Rattus norvegicus Gametogenetin (Ggn) [Q66HC8]

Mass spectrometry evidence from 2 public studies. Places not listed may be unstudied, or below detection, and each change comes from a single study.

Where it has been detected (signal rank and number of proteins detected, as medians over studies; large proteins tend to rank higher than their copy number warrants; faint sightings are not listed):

- spermatids [no. 750 of 4200 (1 study)]
- spermatocytes [no. 890 of 4300 (1 study)]
- testis [no. 2500 of 5600 (1 study)]

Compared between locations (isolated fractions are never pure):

- testis vs kidney [Rattus norvegicus]: quantified only in testis (n=4)